**hgh1, Protein HGH1 homolog in Danio rerio**

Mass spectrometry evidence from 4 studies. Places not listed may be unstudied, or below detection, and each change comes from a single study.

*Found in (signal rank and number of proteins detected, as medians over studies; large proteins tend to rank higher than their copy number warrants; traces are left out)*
  PAC2 cells	rank 2500 of 6400 (1 study)
  liver	rank 2700 of 5200 (1 study)
  larval trunk	rank 3100 of 6800 (1 study)
  embryo	rank 2600 of 3800 (1 study)

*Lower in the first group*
  day 14 (stationary phase) vs day 8 (exponential phase) [zebrafish PAC2 embryonic cell line cultured cells]: 1.7-fold (n=4)
  day 28 (late stationary phase) vs day 4 (early exponential phase) [zebrafish PAC2 embryonic cell line cultured cells]: 1.9-fold (n=3)
  day 18 (early stationary phase) vs day 7 (mid-exponential phase) [zebrafish PAC2 embryonic cell line cultured cells]: 1.8-fold (n=3)